Caenorhabditis elegans dpff-1 Zinc finger protein dpff-1 [Q09477]

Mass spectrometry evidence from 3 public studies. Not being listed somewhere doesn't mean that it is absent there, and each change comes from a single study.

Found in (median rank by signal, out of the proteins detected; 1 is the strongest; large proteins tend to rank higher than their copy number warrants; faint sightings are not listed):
whole animal  no. 4200 of 6000 (1 study)

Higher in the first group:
whole Caenorhabditis elegans worms; ufd-3 mutant vs wild type: 1.7× (n=3)
whole adult Caenorhabditis elegans worms fed E. coli HT115; adult day 12 vs adult day 2, both control RNAi: 2.5× (n=5)

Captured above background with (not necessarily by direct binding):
streptavidin pull-downs of biotinylated proteins from whole Caenorhabditis elegans animals; DAF-16::TurboID pull-down in daf-2(e1370) vs control line pull-down: quantified only in DAF-16 daf-2 (n=3)
streptavidin pull-downs from Caenorhabditis elegans worms; UFD-3 TurboID pull-down vs no TurboID control: quantified only in UFD-3 TurboID (n=3)